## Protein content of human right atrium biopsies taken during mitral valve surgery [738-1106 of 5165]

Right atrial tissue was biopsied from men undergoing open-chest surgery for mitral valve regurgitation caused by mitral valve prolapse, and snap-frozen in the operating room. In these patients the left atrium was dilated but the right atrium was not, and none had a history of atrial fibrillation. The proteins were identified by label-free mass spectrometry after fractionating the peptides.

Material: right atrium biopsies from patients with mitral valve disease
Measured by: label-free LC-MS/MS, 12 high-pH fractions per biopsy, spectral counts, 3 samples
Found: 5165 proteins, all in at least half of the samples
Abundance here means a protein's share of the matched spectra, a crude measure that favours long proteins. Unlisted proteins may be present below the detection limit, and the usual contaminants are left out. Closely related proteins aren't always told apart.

Symbol,Protein name,Abundance (ppm)
TXNRD1,"Thioredoxin reductase 1, cytoplasmic",270
PRDX3,"Thioredoxin-dependent peroxide reductase, mitochondrial",270
PLIN3,Perilipin-3,270
RPL8,Large ribosomal subunit protein uL2,270
TGFBI,Transforming growth factor-beta-induced protein ig-h3,270
SPR,Sepiapterin reductase,270
GPX4,Phospholipid hydroperoxide glutathione peroxidase GPX4,270
MYLK,"Myosin light chain kinase, smooth muscle",270
ACSS1,"Acetyl-coenzyme A synthetase 2-like, mitochondrial",270
SORD,Sorbitol dehydrogenase,270
CTNND1,Catenin delta-1,270
COQ6,"Ubiquinone biosynthesis monooxygenase COQ6, mitochondrial",270
PURA,Transcriptional activator protein Pur-alpha,270
RPL35A,Large ribosomal subunit protein eL33,270
ROCK1,Rho-associated protein kinase 1,270
SPTA1,"Spectrin alpha chain, erythrocytic 1",270
GOLGA4,Golgin subfamily A member 4,270
PSMD3,26S proteasome non-ATPase regulatory subunit 3,270
UGGT1,UDP-glucose:glycoprotein glucosyltransferase 1,270
DDB1,DNA damage-binding protein 1,260
DARS1,"Aspartate--tRNA ligase, cytoplasmic",260
RPL7,Large ribosomal subunit protein uL30,260
SERPINF1,Pigment epithelium-derived factor,260
RPS3,Small ribosomal subunit protein uS3,260
CMPK1,UMP-CMP kinase,260
RPL18A,Large ribosomal subunit protein eL20,260
VCAN,Versican core protein,260
SFXN1,Sideroflexin-1,260
MRPS22,Small ribosomal subunit protein mS22,260
SEPTIN9,Septin-9,260
NAP1L4,Nucleosome assembly protein 1-like 4,260
BDH1,"D-beta-hydroxybutyrate dehydrogenase, mitochondrial",260
RPS8,Small ribosomal subunit protein eS8,260
NDUFA4,Cytochrome c oxidase subunit NDUFA4,260
VPS13A,Intermembrane lipid transfer protein VPS13A,260
PSMB2,Proteasome subunit beta type-2,260
GARS1,Glycine--tRNA ligase,260
SERPINB1,Leukocyte elastase inhibitor,260
LGALS3,Galectin-3,260
C9,Complement component C9,260
VAPB,Vesicle-associated membrane protein-associated protein B/C,260
RPS6,Small ribosomal subunit protein eS6,260
GPD1,"Glycerol-3-phosphate dehydrogenase [NAD(+)], cytoplasmic",250
PTGES2,Prostaglandin E synthase 2,250
PTGR1,Prostaglandin reductase 1,250
BLVRB,Flavin reductase (NADPH),250
RARS1,"Arginine--tRNA ligase, cytoplasmic",250
RPL18,Large ribosomal subunit protein eL18,250
VWF,von Willebrand factor,250
XRCC5,X-ray repair cross-complementing protein 5,250
SLC25A24,Mitochondrial adenyl nucleotide antiporter SLC25A24,250
CAPN1,Calpain-1 catalytic subunit,250
DNAJC11,DnaJ homolog subfamily C member 11,250
MYO18B,Unconventional myosin-XVIIIb,250
CORO1C,Coronin-1C,250
CACNA2D2,Voltage-dependent calcium channel subunit alpha-2/delta-2,250
REEP5,Receptor expression-enhancing protein 5,250
EPB41L3,Band 4.1-like protein 3,250
ECI1,"Enoyl-CoA delta isomerase 1, mitochondrial",250
AGK,"Acylglycerol kinase, mitochondrial",250
MAPK3,Mitogen-activated protein kinase 3,250
MYL9,Myosin regulatory light polypeptide 9,250
CTNNB1,Catenin beta-1,250
RPL15,Large ribosomal subunit protein eL15,250
CSTB,Cystatin-B,250
RUVBL2,RuvB-like 2,250
SQOR,"Sulfide:quinone oxidoreductase, mitochondrial",250
RSU1,Ras suppressor protein 1,250
TST,Thiosulfate sulfurtransferase,250
ORM2,Alpha-1-acid glycoprotein 2,250
SSBP1,"Single-stranded DNA-binding protein, mitochondrial",250
L2HGDH,"L-2-hydroxyglutarate dehydrogenase, mitochondrial",250
CAV1,Caveolin-1,250
GNAO1,Guanine nucleotide-binding protein G(o) subunit alpha,250
SSB,Lupus La protein,250
CMBL,Carboxymethylenebutenolidase homolog,240
LAMB1,Laminin subunit beta-1,240
FSCN1,Fascin,240
RPS7,Small ribosomal subunit protein eS7,240
MTAP,S-methyl-5'-thioadenosine phosphorylase,240
PSMD4,26S proteasome non-ATPase regulatory subunit 4,240
ERP44,Endoplasmic reticulum resident protein 44,240
CNP,"2',3'-cyclic-nucleotide 3'-phosphodiesterase",240
DNAJA2,DnaJ homolog subfamily A member 2,240
SGCB,Beta-sarcoglycan,240
COQ7,"NADPH-dependent 3-demethoxyubiquinone 3-hydroxylase, mitochondrial",240
VARS1,Valine--tRNA ligase,240
PLCL1,Inactive phospholipase C-like protein 1,240
EPS15L1,Epidermal growth factor receptor substrate 15-like 1,240
PAK2,Serine/threonine-protein kinase PAK 2,240
HNRNPL,Heterogeneous nuclear ribonucleoprotein L,240
ILVBL,2-hydroxyacyl-CoA lyase 2,240
ZYX,Zyxin,240
ATP1B1,Sodium/potassium-transporting ATPase subunit beta-1,240
PSMA4,Proteasome subunit alpha type-4,240
APCS,Serum amyloid P-component,240
MLYCD,"Malonyl-CoA decarboxylase, mitochondrial",240
LTBP4,Latent-transforming growth factor beta-binding protein 4,240
SNX5,Sorting nexin-5,240
GBE1,"1,4-alpha-glucan-branching enzyme",240
ALDH1B1,"Aldehyde dehydrogenase X, mitochondrial",240
CLTB,Clathrin light chain B,240
COPS2,COP9 signalosome complex subunit 2,240
CAPZA2,F-actin-capping protein subunit alpha-2,240
RPL17,Large ribosomal subunit protein uL22,240
BPNT1,"3'(2'),5'-bisphosphate nucleotidase 1",240
ISCU,Iron-sulfur cluster assembly enzyme ISCU,240
KLC1,Kinesin light chain 1,240
PREP,Prolyl endopeptidase,240
SGCD,Delta-sarcoglycan,230
EIF4G2,Eukaryotic translation initiation factor 4 gamma 2,230
GLG1,Golgi apparatus protein 1,230
PGD,"6-phosphogluconate dehydrogenase, decarboxylating",230
ESYT1,Extended synaptotagmin-1,230
RPS4X,"Small ribosomal subunit protein eS4, X isoform",230
SCCPDH,Saccharopine dehydrogenase-like oxidoreductase,230
HSPB6,Heat shock protein beta-6,230
ERLIN2,Erlin-2,230
PMPCA,Mitochondrial-processing peptidase subunit alpha,230
ANXA3,Annexin A3,230
RAB7A,Ras-related protein Rab-7a,230
TUBB,Tubulin beta chain,230
ACTA1,"Actin, alpha skeletal muscle",230
RPL26,Large ribosomal subunit protein uL24,230
PRKDC,DNA-dependent protein kinase catalytic subunit,230
RPL10,Large ribosomal subunit protein uL16,230
ATP6V1A,V-type proton ATPase catalytic subunit A,230
RMDN1,Regulator of microtubule dynamics protein 1,230
DDX3X,ATP-dependent RNA helicase DDX3X,230
IGHM,Immunoglobulin heavy constant mu,230
SYNE1,Nesprin-1,230
COPS4,COP9 signalosome complex subunit 4,230
DNPEP,Aspartyl aminopeptidase,230
CD36,Platelet glycoprotein 4,230
FARSB,Phenylalanine--tRNA ligase beta subunit,230
YARS1,"Tyrosine--tRNA ligase, cytoplasmic",230
UQCRQ,Cytochrome b-c1 complex subunit 8,230
KPNB1,Importin subunit beta-1,230
UBR4,E3 ubiquitin-protein ligase UBR4,230
KLKB1,Plasma kallikrein,230
KHDRBS1,"KH domain-containing, RNA-binding, signal transduction-associated protein 1",230
ECHDC3,"Enoyl-CoA hydratase domain-containing protein 3, mitochondrial",230
VWA8,von Willebrand factor A domain-containing protein 8,230
TOM1L2,TOM1-like protein 2,230
NDUFS4,"NADH dehydrogenase [ubiquinone] iron-sulfur protein 4, mitochondrial",230
MAP7D1,MAP7 domain-containing protein 1,230
PRKAA2,5'-AMP-activated protein kinase catalytic subunit alpha-2,220
GLS,"Glutaminase kidney isoform, mitochondrial",220
PPP5C,Serine/threonine-protein phosphatase 5,220
NDUFV3,"NADH dehydrogenase [ubiquinone] flavoprotein 3, mitochondrial",220
NIT2,Omega-amidase NIT2,220
PTGDS,Prostaglandin-H2 D-isomerase,220
FECH,"Ferrochelatase, mitochondrial",220
PACSIN2,Protein kinase C and casein kinase substrate in neurons protein 2,220
H3-3A,Histone H3.3,220
VAT1,Synaptic vesicle membrane protein VAT-1 homolog,220
ACAD8,"Isobutyryl-CoA dehydrogenase, mitochondrial",220
APOD,Apolipoprotein D,220
PSMA2,Proteasome subunit alpha type-2,220
OGDHL,"2-oxoglutarate dehydrogenase-like, mitochondrial",220
RAN,GTP-binding nuclear protein Ran,220
HSPB2,Heat shock protein beta-2,220
APOC1,Apolipoprotein C-I,220
HMGB2,High mobility group protein B2,220
NAXE,NAD(P)H-hydrate epimerase,220
NIPSNAP3B,Protein NipSnap homolog 3B,220
NUCB2,Nucleobindin-2,220
AP2A1,AP-2 complex subunit alpha-1,220
NDUFA2,NADH dehydrogenase [ubiquinone] 1 alpha subcomplex subunit 2,220
AKR7A2,Aflatoxin B1 aldehyde reductase member 2,220
MTX2,Metaxin-2,220
ANP32A,Acidic leucine-rich nuclear phosphoprotein 32 family member A,220
RAC1,Ras-related C3 botulinum toxin substrate 1,220
SMTN,Smoothelin,220
MRPS9,Small ribosomal subunit protein uS9m,220
PFKL,"ATP-dependent 6-phosphofructokinase, liver type",220
PDP1,"[Pyruvate dehydrogenase [acetyl-transferring]]-phosphatase 1, mitochondrial",220
CDC42,Cell division control protein 42 homolog,220
PPP1R7,Protein phosphatase 1 regulatory subunit 7,220
STOML2,"Stomatin-like protein 2, mitochondrial",220
PLIN1,Perilipin-1,220
IARS1,"Isoleucine--tRNA ligase, cytoplasmic",220
TWF2,Twinfilin-2,210
SARS1,"Serine--tRNA ligase, cytoplasmic",210
SRI,Sorcin,210
GNB1,Guanine nucleotide-binding protein G(I)/G(S)/G(T) subunit beta-1,210
FAHD2A,"Oxaloacetate tautomerase FAHD2A, mitochondrial",210
KHSRP,Far upstream element-binding protein 2,210
NAA15,"N-alpha-acetyltransferase 15, NatA auxiliary subunit",210
SNX2,Sorting nexin-2,210
VASP,Vasodilator-stimulated phosphoprotein,210
FDXR,"NADPH:adrenodoxin oxidoreductase, mitochondrial",210
PTPN11,Tyrosine-protein phosphatase non-receptor type 11,210
PRKG1,cGMP-dependent protein kinase 1,210
MTIF2,"Translation initiation factor IF-2, mitochondrial",210
RTN4IP1,"NAD(P)H oxidoreductase RTN4IP1, mitochondrial",210
EIF4B,Eukaryotic translation initiation factor 4B,210
FAM120A,Constitutive coactivator of PPAR-gamma-like protein 1,210
NIPSNAP1,Protein NipSnap homolog 1,210
GPD2,"Glycerol-3-phosphate dehydrogenase, mitochondrial",210
PSMA3,Proteasome subunit alpha type-3,210
NDRG2,Protein NDRG2,210
MFAP5,Microfibrillar-associated protein 5,210
RBP4,Retinol-binding protein 4,210
TXNRD2,"Thioredoxin reductase 2, mitochondrial",210
TPPP3,Tubulin polymerization-promoting protein family member 3,210
NUDC,Nuclear migration protein nudC,210
NDUFC2,NADH dehydrogenase [ubiquinone] 1 subunit C2,210
SH3BGRL,Adapter SH3BGRL,210
LARS1,"Leucine--tRNA ligase, cytoplasmic",210
COPB2,Coatomer subunit beta',210
SGCA,Alpha-sarcoglycan,210
TACO1,Translational activator of cytochrome c oxidase 1,210
FUBP1,Far upstream element-binding protein 1,210
DHRS4,Dehydrogenase/reductase SDR family member 4,210
DDAH2,Putative hydrolase DDAH2,210
VPS13C,Intermembrane lipid transfer protein VPS13C,210
MAP2K2,Dual specificity mitogen-activated protein kinase kinase 2,210
UBE2N,Ubiquitin-conjugating enzyme E2 N,210
CFI,Complement factor I,210
ABHD10,"Palmitoyl-protein thioesterase ABHD10, mitochondrial",210
PHGDH,D-3-phosphoglycerate dehydrogenase,210
LAMA4,Laminin subunit alpha-4,210
DARS2,"Aspartate--tRNA ligase, mitochondrial",210
HNRNPH1,Heterogeneous nuclear ribonucleoprotein H,210
SNX6,Sorting nexin-6,210
OPTN,Optineurin,210
SLIRP,"SRA stem-loop-interacting RNA-binding protein, mitochondrial",210
ELOB,Elongin-B,200
DUSP3,Dual specificity protein phosphatase 3,200
PDXK,Pyridoxal kinase,200
SYNPO,Synaptopodin,200
HMGN2,Non-histone chromosomal protein HMG-17,200
TMLHE,"Trimethyllysine dioxygenase, mitochondrial",200
MYOF,Myoferlin,200
HNRNPUL1,Heterogeneous nuclear ribonucleoprotein U-like protein 1,200
PAICS,Bifunctional phosphoribosylaminoimidazole carboxylase/phosphoribosylaminoimidazole succinocarboxamide synthetase,200
LTBP2,Latent-transforming growth factor beta-binding protein 2,200
RPS9,Small ribosomal subunit protein uS4,200
PDK1,"[Pyruvate dehydrogenase (acetyl-transferring)] kinase isozyme 1, mitochondrial",200
ADD3,Gamma-adducin,200
PTGR2,Prostaglandin reductase 2,200
NDUFB8,"NADH dehydrogenase [ubiquinone] 1 beta subcomplex subunit 8, mitochondrial",200
STXBP1,Syntaxin-binding protein 1,200
S100A6,Protein S100-A6,200
CBR4,3-oxoacyl-[acyl-carrier-protein] reductase,200
TPD52L2,Tumor protein D54,200
CES1,Liver carboxylesterase 1,200
NSF,Vesicle-fusing ATPase,200
ATP6V1E1,V-type proton ATPase subunit E 1,200
AOC3,Amine oxidase [copper-containing] 3,200
ARPC2,Actin-related protein 2/3 complex subunit 2,200
PHLDB1,Pleckstrin homology-like domain family B member 1,200
PARVA,Alpha-parvin,200
ACAA1,"3-ketoacyl-CoA thiolase, peroxisomal",200
CNN3,Calponin-3,200
SPAG9,C-Jun-amino-terminal kinase-interacting protein 4,200
ATP5F1E,"ATP synthase F(1) complex subunit epsilon, mitochondrial",200
CDH2,Cadherin-2,200
SERBP1,SERPINE1 mRNA-binding protein 1,200
CAPNS1,Calpain small subunit 1,200
RBMX,"RNA-binding motif protein, X chromosome",200
PSMD13,26S proteasome non-ATPase regulatory subunit 13,200
RPS21,Small ribosomal subunit protein eS21,200
GPT,Alanine aminotransferase 1,200
ATP6V1B2,"V-type proton ATPase subunit B, brain isoform",190
G6PD,Glucose-6-phosphate 1-dehydrogenase,190
PSMD7,26S proteasome non-ATPase regulatory subunit 7,190
PPP1R13L,RelA-associated inhibitor,190
TMED10,Transmembrane emp24 domain-containing protein 10,190
RAD23A,UV excision repair protein RAD23 homolog A,190
NPLOC4,Nuclear protein localization protein 4 homolog,190
LIMCH1,LIM and calponin homology domains-containing protein 1,190
TUBB6,Tubulin beta-6 chain,190
BCAM,Basal cell adhesion molecule,190
RAD23B,UV excision repair protein RAD23 homolog B,190
HSPH1,Heat shock protein 105 kDa,190
GSPT1,Eukaryotic peptide chain release factor GTP-binding subunit ERF3A,190
STRAP,Serine-threonine kinase receptor-associated protein,190
LMAN1,Protein ERGIC-53,190
PLAA,Phospholipase A-2-activating protein,190
STXBP3,Syntaxin-binding protein 3,190
EIF2S2,Eukaryotic translation initiation factor 2 subunit 2,190
RTRAF,"RNA transcription, translation and transport factor protein",190
NAPA,Alpha-soluble NSF attachment protein,190
CAPN2,Calpain-2 catalytic subunit,190
PPP1CC,Serine/threonine-protein phosphatase PP1-gamma catalytic subunit,190
PDPR,"Pyruvate dehydrogenase phosphatase regulatory subunit, mitochondrial",190
MAPT,Microtubule-associated protein tau,190
LTBP1,Latent-transforming growth factor beta-binding protein 1,190
MAPK1,Mitogen-activated protein kinase 1,190
DYNC1LI2,Cytoplasmic dynein 1 light intermediate chain 2,190
NDUFB4,NADH dehydrogenase [ubiquinone] 1 beta subcomplex subunit 4,190
PXN,Paxillin,190
HSD17B12,Very-long-chain 3-oxoacyl-CoA reductase,190
FTH1,Ferritin heavy chain,190
SERPIND1,Heparin cofactor 2,190
PSMD12,26S proteasome non-ATPase regulatory subunit 12,190
ERP29,Endoplasmic reticulum resident protein 29,190
RPS19,Small ribosomal subunit protein eS19,190
ATP1A2,Sodium/potassium-transporting ATPase subunit alpha-2,190
MACROD1,ADP-ribose glycohydrolase MACROD1,190
NEK9,Serine/threonine-protein kinase Nek9,190
WNK1,Serine/threonine-protein kinase WNK1,190
GRPEL1,"GrpE protein homolog 1, mitochondrial",190
MIPEP,Mitochondrial intermediate peptidase,190
NUBPL,Iron-sulfur cluster transfer protein NUBPL,190
PSME2,Proteasome activator complex subunit 2,190
TNKS1BP1,182 kDa tankyrase-1-binding protein,190
CAND2,Cullin-associated NEDD8-dissociated protein 2,190
ARHGDIB,Rho GDP-dissociation inhibitor 2,190
CAVIN3,Caveolae-associated protein 3,190
TUBA8,Tubulin alpha-8 chain,190
PML,Protein PML,190
PFDN1,Prefoldin subunit 1,190
PGP,Glycerol-3-phosphate phosphatase,190
MRPS31,Small ribosomal subunit protein mS31,180
EMILIN1,EMILIN-1,180
FKBP2,Peptidyl-prolyl cis-trans isomerase FKBP2,180
ACYP2,Acylphosphatase-2,180
VPS35,Vacuolar protein sorting-associated protein 35,180
NDRG1,Protein NDRG1,180
PPM1A,Protein phosphatase 1A,180
IDE,Insulin-degrading enzyme,180
TXNDC5,Thioredoxin domain-containing protein 5,180
KPNA4,Importin subunit alpha-3,180
WFS1,Wolframin,180
APEH,Acylamino-acid-releasing enzyme,180
RPS16,Small ribosomal subunit protein uS9,180
DSG2,Desmoglein-2,180
ASMTL,Probable bifunctional dTTP/UTP pyrophosphatase/methyltransferase protein,180
PABPC1,Polyadenylate-binding protein 1,180
PMPCB,Mitochondrial-processing peptidase subunit beta,180
WASHC2A,WASH complex subunit 2A,180
HNRNPUL2,Heterogeneous nuclear ribonucleoprotein U-like protein 2,180
TMT1B,Thiol S-methyltransferase TMT1B,180
SLC25A5,ADP/ATP translocase 2,180
LMNB1,Lamin-B1,180
HMOX2,Heme oxygenase 2,180
BZW2,eIF5-mimic protein 1,180
TUBA1B,Tubulin alpha-1B chain,180
RPL27,Large ribosomal subunit protein eL27,180
EIF5,Eukaryotic translation initiation factor 5,180
OGN,Mimecan,180
TANC1,Protein TANC1,180
PFDN2,Prefoldin subunit 2,180
PRKAR2B,cAMP-dependent protein kinase type II-beta regulatory subunit,180
COQ5,"2-methoxy-6-polyprenyl-1,4-benzoquinol methylase, mitochondrial",180
ABHD11,sn-1-specific diacylglycerol lipase ABHD11,180
CSE1L,Exportin-2,180
ALAD,Delta-aminolevulinic acid dehydratase,180
NHLRC2,NHL repeat-containing protein 2,180
CUL5,Cullin-5,180
CA2,Carbonic anhydrase 2,180
CISD3,"CDGSH iron-sulfur domain-containing protein 3, mitochondrial",180
PNPO,Pyridoxine-5'-phosphate oxidase,180
SRSF1,Serine/arginine-rich splicing factor 1,180
RUVBL1,RuvB-like 1,180
EIF3C,Eukaryotic translation initiation factor 3 subunit C,180
SNX1,Sorting nexin-1,180
RPL32,Large ribosomal subunit protein eL32,180
PLVAP,Plasmalemma vesicle-associated protein,180
TRIOBP,TRIO and F-actin-binding protein,180
NEK7,Serine/threonine-protein kinase Nek7,180
SYNPO2,Synaptopodin-2,180
HGS,Hepatocyte growth factor-regulated tyrosine kinase substrate,180
EMD,Emerin,180
RPSA,Small ribosomal subunit protein uS2,180
FKBP1A,Peptidyl-prolyl cis-trans isomerase FKBP1A,180